Title: Chlorocebus sabaeus RBFA, Ribosome binding factor A

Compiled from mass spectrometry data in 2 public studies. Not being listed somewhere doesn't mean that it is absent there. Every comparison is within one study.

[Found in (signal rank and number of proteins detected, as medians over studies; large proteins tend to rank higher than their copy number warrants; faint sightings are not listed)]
• Vero E6 cells (Chlorocebus sabaeus with Severe acute respiratory syndrome coronavirus 2) [#3800 of 6100 (1 study)]
• Vero E6 cells [#3900 of 6100 (1 study)]
• COS-7 cells [#5100 of 7900 (1 study)]